# Alpha-amylase activity-based probe 1114 pull-down versus no-probe control in a starch-grown compost bacterial community

Bacteria from a commercial compost sample were grown on minimal medium with potato starch as the carbon source. The lysed community was then treated with a biotinylated activity-based probe designed for GH13 alpha-amylases, or with DMSO alone. Such probes bind covalently to the catalytic site of active enzymes, so that streptavidin beads can capture them. Proteins were identified against a database built from genomic sequencing of the same compost community.

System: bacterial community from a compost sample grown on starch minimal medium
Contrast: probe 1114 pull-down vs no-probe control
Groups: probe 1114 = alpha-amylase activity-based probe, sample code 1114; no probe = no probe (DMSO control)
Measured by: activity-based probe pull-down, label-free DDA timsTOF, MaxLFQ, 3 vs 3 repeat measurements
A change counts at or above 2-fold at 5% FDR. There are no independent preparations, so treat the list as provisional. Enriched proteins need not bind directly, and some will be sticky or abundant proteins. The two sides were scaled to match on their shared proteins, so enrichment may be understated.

Of 29 proteins tested, 1 was enriched.

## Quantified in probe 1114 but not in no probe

| Symbol | Name | Replicates detected |
| --- | --- | --- |
| B4110_0821 | Neopullulanase | 3/3 |

Neopullulanase is a GH13 family glycoside hydrolase that cleaves alpha-1,4 glucosidic bonds in pullulan and starch, so its capture fits the probe's intended target class. Because this is an affinity enrichment from a mixed community, the list reflects probe-reactive and bead-bound proteins rather than overall abundance, and species assignments depend on the community's sequence database. The three replicates per group are technical repeats of one culture, not independent samples.